Protein content of human T24 bladder carcinoma cells, parental and chemoresistant lines pooled [1-197 of 5739]

T24 is a widely used human urothelial (bladder) carcinoma cell line. Here whole-cell lysates of the parental line were pooled with a derivative, T24-R, made resistant by long-term culture in rising doses of gemcitabine and cisplatin. Gemcitabine and cisplatin are the standard first-line chemotherapy for advanced bladder cancer. Gemcitabine is a nucleoside analogue that blocks DNA synthesis, and cisplatin cross-links DNA.

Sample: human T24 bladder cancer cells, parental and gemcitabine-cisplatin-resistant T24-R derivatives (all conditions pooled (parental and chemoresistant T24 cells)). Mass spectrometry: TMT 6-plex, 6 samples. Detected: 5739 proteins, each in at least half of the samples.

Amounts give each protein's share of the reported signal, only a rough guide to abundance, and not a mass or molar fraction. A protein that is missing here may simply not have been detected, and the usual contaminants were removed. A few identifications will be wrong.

AHNAK (Neuroblast differentiation-associated protein AHNAK) [Q09666]: 1%; HEL113 (Vimentin) [V9HWE1]: 0.61%; MYH9 (Myosin-9) [A0A8I5KWT8]: 0.57%; FLNA (Filamin-A) [P21333]: 0.52%; DYNC1H1 (Cytoplasmic dynein 1 heavy chain 1) [Q14204]: 0.51%; PRKDC (DNA-dependent protein kinase catalytic subunit) [P78527]: 0.46%; CLTC (Clathrin heavy chain) [A0A087WVQ6]: 0.37%; EEF2 (Elongation factor 2) [P13639]: 0.35%; HSPD1 (60 kDa heat shock protein, mitochondrial) [P10809]: 0.35%; TLN1 (Talin-1) [Q9Y490]: 0.3%; FASN (Fatty acid synthase) [P49327]: 0.29%; ENO1 (Alpha-enolase) [P06733]: 0.26%; SPTAN1 (Spectrin alpha chain, non-erythrocytic 1) [Q13813]: 0.24%; MYOF (Myoferlin) [Q9NZM1]: 0.21%; HEL-S-68p (Phosphoglycerate kinase) [V9HWF4]: 0.21%; HSP90AB1 (Heat shock protein 90kDa alpha (Cytosolic), class B member 1, isoform CRA_a) [A0A024RD80]: 0.21%; NCL (Nucleolin) [P19338]: 0.2%; HEL-S-89n (78 kDa glucose-regulated protein) [V9HWB4]: 0.2%; VCP (Transitional endoplasmic reticulum ATPase) [P55072]: 0.19%; ACTN4 (Actinin alpha 4 isoform 1) [A0A0S2Z3G9]: 0.19%; ANXA2 (Annexin A2) [P07355]: 0.19%; B7Z4V2 (Stress-70 protein, mitochondrial): 0.19%; KRT18 (Keratin, type I cytoskeletal 18) [P05783]: 0.18%; ACLY (ATP-citrate synthase) [A0A024R1T9]: 0.18%; LDHB (L-lactate dehydrogenase) [A0A5F9ZHM4]: 0.18%.
PFN1 (Profilin-1) [P07737]: 0.18%; KRT8 (Keratin, type II cytoskeletal 8) [P05787]: 0.18%; HEL-S-87p (Fructose-bisphosphate aldolase) [V9HWN7]: 0.17%; SNRNP200 (U5 small nuclear ribonucleoprotein 200 kDa helicase) [O75643]: 0.17%; TKT (Transketolase) [P29401]: 0.17%; LRPPRC (Leucine-rich PPR motif-containing protein, mitochondrial) [A0A804HKI2]: 0.17%; A8K690 (Stress-induced-phosphoprotein 1): 0.16%; LMNA (Prelamin-A/C) [A0A6Q8PFJ0]: 0.16%; SPTBN1 (Spectrin beta chain) [B2ZZ89]: 0.16%; PRPF8 (Pre-mRNA-processing-splicing factor 8) [Q6P2Q9]: 0.16%; MYH10 (Myosin-10) [P35580]: 0.16%; LDHA (L-lactate dehydrogenase A chain) [P00338]: 0.15%; ACTN1 (Actinin, alpha 1, isoform CRA_a) [A0A024R694]: 0.15%; XRCC6 (X-ray repair cross-complementing protein 6) [P12956]: 0.15%; HSPA8 (Heat shock cognate 71 kDa protein) [E9PK54]: 0.15%; Q9BU08 (T-complex protein 1 subunit epsilon): 0.15%; UBA1 (Ubiquitin-like modifier-activating enzyme 1) [P22314]: 0.15%; XRCC5 (X-ray repair cross-complementing protein 5) [P13010]: 0.15%; RANBP5 (RAN binding protein 5, isoform CRA_d) [A0A024RDY0]: 0.14%; HEL-S-49 (Triosephosphate isomerase) [V9HWK1]: 0.14%; GCN1 (Stalled ribosome sensor GCN1) [Q92616]: 0.14%; DDX21 (Nucleolar RNA helicase 2) [Q9NR30]: 0.14%; HSPA4 (Heat shock 70 kDa protein 4) [P34932]: 0.14%; DHX9 (ATP-dependent RNA helicase A) [Q08211]: 0.14%; HDLBP (High density lipoprotein binding protein (Vigilin), isoform CRA_a) [A0A024R4E5]: 0.14%.
EPRS1 (Bifunctional glutamate/proline--tRNA ligase) [P07814]: 0.14%; P4HB (Protein disulfide-isomerase) [A0A024R8S5]: 0.14%; PPIA (Peptidyl-prolyl cis-trans isomerase A) [P62937]: 0.13%; AHNAK2 (Protein AHNAK2) [Q8IVF2]: 0.13%; A0A384NKW7 (Exportin-2): 0.13%; HEL-S-269 (Protein disulfide-isomerase) [V9HVY3]: 0.13%; MAP1B (Microtubule-associated protein 1B, isoform CRA_b) [A0A024RAM4]: 0.13%; PARP1 (Poly [ADP-ribose] polymerase 1) [P09874]: 0.13%; HEL-S-100n (T-complex protein 1 subunit beta) [V9HW96]: 0.13%; CCT8 (T-complex protein 1 subunit theta) [P50990]: 0.13%; NUMA1 (Nuclear mitotic apparatus protein 1) [Q14980]: 0.13%; ATP5F1A (ATP synthase F(1) complex subunit alpha, mitochondrial) [P25705]: 0.13%; MTHFD1 (C-1-tetrahydrofolate synthase, cytoplasmic) [F5H2F4]: 0.12%; EEF1G (Elongation factor 1-gamma) [P26641]: 0.12%; eIF3a (Eukaryotic translation initiation factor 3 subunit A) [J9R021]: 0.12%; HNRNPM (Heterogeneous nuclear ribonucleoprotein M) [P52272]: 0.12%; KPNB1 (Importin subunit beta-1) [Q14974]: 0.12%; TGM2 (Protein-glutamine gamma-glutamyltransferase 2) [P21980]: 0.12%; HIST1H4J (Histone H4) [B2R4R0]: 0.12%; KTN1 (Kinectin 1 (Kinesin receptor), isoform CRA_a) [A0A024R663]: 0.12%; RPS3 (Small ribosomal subunit protein uS3) [P23396]: 0.12%; HEL-S-271 (ATP synthase subunit beta) [V9HW31]: 0.12%; AKR1B1 (Aldo-keto reductase family 1 member B1) [P15121]: 0.12%; ATIC (Bifunctional purine biosynthesis protein ATIC) [P31939]: 0.12%; H2BC18 (Histone H2B type 2-F) [Q5QNW6]: 0.12%.
YWHAZ (Epididymis luminal protein 4) [D0PNI1]: 0.12%; PRDX1 (Peroxiredoxin-1) [Q06830]: 0.12%; HEL-S-15 (Cofilin-1) [V9HWI5]: 0.11%; PGAM1 (Phosphoglycerate mutase) [Q6FHU2]: 0.11%; CCT7 (T-complex protein 1 subunit eta) [Q99832]: 0.11%; HNRNPU (Heterogeneous nuclear ribonucleoprotein U) [Q00839]: 0.11%; RPL4 (Large ribosomal subunit protein uL4) [P36578]: 0.11%; NPEPPS (Aminopeptidase) [E9PLK3]: 0.11%; LMNB1 (Lamin-B1) [P20700]: 0.11%; CCT4 (T-complex protein 1 subunit delta) [P50991]: 0.11%; AHCY (Adenosylhomocysteinase) [P23526]: 0.11%; RPL5 (Large ribosomal subunit protein uL18) [P46777]: 0.11%; MVP (Major vault protein) [X5D2M8]: 0.11%; A0A384MR27 (Galectin): 0.11%; Q59FD4 (Hexokinase): 0.11%; Q53GX7 (Threonine--tRNA ligase): 0.11%; SMC1L1 (Structural maintenance of chromosomes protein) [A0A384MR33]: 0.11%; TCP1 (T-complex protein 1 subunit alpha) [P17987]: 0.11%; Q2TSD0 (Glyceraldehyde-3-phosphate dehydrogenase): 0.11%; DIAPH1 (Protein diaphanous homolog 1) [O60610]: 0.11%; PSMD1 (26S proteasome non-ATPase regulatory subunit 1) [Q99460]: 0.11%; CANX (Calnexin) [P27824]: 0.1%; A8K984 (Structural maintenance of chromosomes protein): 0.1%; B3KX11 (T-complex protein 1 subunit gamma): 0.1%; MKI67 (Proliferation marker protein Ki-67) [P46013]: 0.1%.
UBR4 (E3 ubiquitin-protein ligase UBR4) [Q5T4S7]: 0.1%; PSMD2 (26S proteasome non-ATPase regulatory subunit 2) [Q13200]: 0.1%; COPA (Coatomer subunit alpha) [P53621]: 0.1%; A8K6Y1 (cDNA FLJ75526, highly similar to Homo sapiens proliferation-associated 2G4, 38kDa (PA2G4), mRNA): 0.1%; SND1 (Staphylococcal nuclease domain-containing protein 1) [Q7KZF4]: 0.1%; DHX15 (ATP-dependent RNA helicase DHX15) [O43143]: 0.1%; AARS1 (Alanine--tRNA ligase) [A0A6Q8PF33]: 0.1%; GOLGB1 (Golgin subfamily B member 1) [A0A8J9C4H3]: 0.1%; CKAP5 (Cytoskeleton-associated protein 5) [Q14008]: 0.1%; SUPT16H (FACT complex subunit SPT16) [Q9Y5B9]: 0.1%; DDX3X (ATP-dependent RNA helicase DDX3X) [O00571]: 0.099%; ANXA5 (Annexin A5) [P08758]: 0.099%; ITGB1 (Integrin beta) [E7EUI6]: 0.099%; TUBA1C (Tubulin alpha chain) [F5H5D3]: 0.099%; SF3B1 (Splicing factor 3B subunit 1) [O75533]: 0.098%; MDH2 (Malate dehydrogenase) [Q6FHZ0]: 0.098%; CAND1 (Cullin-associated NEDD8-dissociated protein 1) [Q86VP6]: 0.097%; ATP2A2 (P-type Ca(2+) transporter) [A0A0S2Z3L2]: 0.097%; IMPDH (Inosine-5'-monophosphate dehydrogenase) [A0A384N6C2]: 0.097%; IARS1 (Isoleucine--tRNA ligase, cytoplasmic) [P41252]: 0.097%; SMC4 (Structural maintenance of chromosomes protein 4) [Q9NTJ3]: 0.096%; HEL-S-52 (Epididymis secretory protein Li 52) [V9HWG7]: 0.096%; DCTN1 (Dynactin subunit 1) [A0A804CDA6]: 0.095%; TPR (Nucleoprotein TPR) [P12270]: 0.095%; EEA1 (Early endosome antigen 1) [Q15075]: 0.095%.
G6PD (Glucose-6-phosphate 1-dehydrogenase) [A0A8G1M3Q3]: 0.095%; CAD (Multifunctional protein CAD) [P27708]: 0.095%; TUFM (Elongation factor Tu) [A0A384ME17]: 0.094%; PCNA (Proliferating cell nuclear antigen) [P12004]: 0.094%; MYBBP1A (Myb-binding protein 1A) [Q9BQG0]: 0.093%; RPS2 (Small ribosomal subunit protein uS5) [P15880]: 0.093%; DRIP4 (Dopamine receptor interacting protein 4) [Q4W4Y1]: 0.093%; A0A384N5Z8 (Epididymis secretory sperm binding protein): 0.093%; RPLP0 (Large ribosomal subunit protein uL10) [P05388]: 0.092%; ECPAS (Proteasome adapter and scaffold protein ECM29) [J3KN16]: 0.092%; ANXA1 (Annexin A1) [P04083]: 0.092%; VDAC2 (Non-selective voltage-gated ion channel VDAC2) [P45880]: 0.091%; EZR (Ezrin) [Q6NUR7]: 0.091%; RACK1 (Small ribosomal subunit protein RACK1) [P63244]: 0.091%; TAGLN2 (Transgelin-2) [P37802]: 0.089%; RPS4X (40S ribosomal protein S4) [B2R491]: 0.089%; B3KX19 (116 kDa U5 small nuclear ribonucleoprotein component): 0.089%; HEL-S-21 (Glutathione S-transferase omega) [V9HWG9]: 0.089%; A0A1U9X8Y4 (Chloride intracellular channel protein): 0.089%; RPL3 (Large ribosomal subunit protein uL3) [P39023]: 0.088%; B4DLV7 (Rab GDP dissociation inhibitor): 0.088%; EIF4A1 (Eukaryotic initiation factor 4A-I) [P60842]: 0.088%; HADHA (Enoyl-CoA hydratase) [H0YFD6]: 0.087%; HSPH1 (Heat shock protein 105 kDa) [A0A024RDS1]: 0.087%; EEF1D (Elongation factor 1-delta) [P29692]: 0.087%.
PLS3 (Plastin-3) [P13797]: 0.086%; EIF5B (Eukaryotic translation initiation factor 5B) [A0A087WUT6]: 0.086%; RARS1 (Arginine--tRNA ligase, cytoplasmic) [P54136]: 0.086%; DDB1 (DNA damage-binding protein 1) [Q16531]: 0.085%; GART (Trifunctional purine biosynthetic protein adenosine-3) [Q3B7A7]: 0.085%; CTNNA1 (Catenin (Cadherin-associated protein), alpha 1, 102kDa, isoform CRA_b) [A0A384MDY0]: 0.085%; HNRNPUL2 (Heterogeneous nuclear ribonucleoprotein U-like protein 2) [Q1KMD3]: 0.084%; A0A1U9X9D5 (Valine--tRNA ligase): 0.084%; SF3B3 (Splicing factor 3B subunit 3) [Q15393]: 0.084%; B3KMS0 (Condensin complex subunit 1): 0.084%; A4UCT1 (Glyceraldehyde 3-phosphate dehydrogenase): 0.084%; FSCN1 (Fascin) [Q16658]: 0.083%; COPB1 (Coatomer subunit beta) [P53618]: 0.083%; UPF1 (Regulator of nonsense transcripts 1) [A0A024R7L5]: 0.082%; A0A384P5T6 (Epididymis secretory sperm binding protein): 0.082%; TOP1 (DNA topoisomerase 1) [P11387]: 0.082%; RNF213 (E3 ubiquitin-protein ligase RNF213) [A0A0A0MTR7]: 0.082%; RANGAP1 (Ran GTPase activating protein 1, isoform CRA_d) [A0A024R1U0]: 0.082%; DDX46 (RNA helicase) [A0A0C4DG89]: 0.081%; CKAP4 (Cytoskeleton-associated protein 4, isoform CRA_c) [A0A024RBH2]: 0.081%; HEATR1 (HEAT repeat-containing protein 1) [B2RWN5]: 0.08%; MATR3 (Matrin-3) [A8MXP9]: 0.079%; A0A140VK70 (26S proteasome regulatory subunit 7): 0.079%; A0A1L1UHR1 (Voltage-dependent anion-selective channel protein 1): 0.079%; ARCN1 (Coatomer subunit delta) [B0YIW5]: 0.078%.
DDX5 (Probable ATP-dependent RNA helicase DDX5) [J3KTA4]: 0.078%; GLUD1 (Glutamate dehydrogenase 1, mitochondrial) [P00367]: 0.078%; ERP70 (Protein disulfide-isomerase A4) [A0A090N8Y2]: 0.078%; MYO1B (Unconventional myosin-Ib) [E9PDF6]: 0.078%; SMC3 (Structural maintenance of chromosomes protein) [Q86VX4]: 0.077%; B2R8Z8 (cDNA, FLJ94136, highly similar to Homo sapiens synaptotagmin binding, cytoplasmic RNA interacting protein (SYNCRIP), mRNA): 0.077%; TXN (Thioredoxin) [P10599]: 0.077%; OLA1 (Obg-like ATPase 1) [Q9NTK5]: 0.077%; LAP3 (Cytosol aminopeptidase) [P28838]: 0.076%; GOT2 (Aspartate aminotransferase) [A0A024R6W0]: 0.076%; TALDO1 (Transaldolase) [P37837]: 0.076%; NSUN2 (RNA cytosine C(5)-methyltransferase NSUN2) [Q08J23]: 0.076%; DARS1 (Aspartate--tRNA ligase, cytoplasmic) [P14868]: 0.075%; ARPC2 (Actin-related protein 2/3 complex subunit 2) [O15144]: 0.075%; CNDP2 (Cytosolic non-specific dipeptidase) [Q96KP4]: 0.075%; PYGB (Glycogen phosphorylase, brain form) [P11216]: 0.075%; PSMD3 (26S proteasome non-ATPase regulatory subunit 3) [O43242]: 0.075%; IDH1 (Isocitrate dehydrogenase [NADP] cytoplasmic) [O75874]: 0.074%; NPM1 (Nucleophosmin) [A0A7I2V5S2]: 0.074%; PDCD11 (Protein RRP5 homolog) [Q14690]: 0.074%; MCM3 (DNA replication licensing factor MCM3) [A0A0S2Z4T1]: 0.074%; NUP93 (Nuclear pore complex protein Nup93) [Q8N1F7]: 0.073%.

The most intense entries are large cytoskeletal and scaffold proteins such as AHNAK, filamin-A, non-muscle myosin-9 and cytoplasmic dynein heavy chain, together with the DNA-repair kinase DNA-PKcs, alongside glycolytic enzymes and chaperones. Vimentin ranks near the top while keratins 8 and 18 are also detected, so these carcinoma cells express both epithelial and mesenchymal intermediate filaments. Several entries carry uninformative database gene symbols such as HEL-S-68p (phosphoglycerate kinase), which refer to ordinary cellular proteins. Values are each protein's share of the total signal, not absolute amounts.